## Os09g0551600 – HMG type nucleosome/chromatin assembly factor, Oryza sativa

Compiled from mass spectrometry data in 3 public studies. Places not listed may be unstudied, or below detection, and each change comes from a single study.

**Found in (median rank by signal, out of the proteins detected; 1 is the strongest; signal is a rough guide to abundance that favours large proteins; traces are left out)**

• shoot — rank 1300 of 4300 (1 study)
• shoot (Oryza sativa with Rhizoctonia solani) — rank 1400 of 4300 (1 study)
• leaf — rank 3600 of 6800 (2 studies, 2100 to 5000)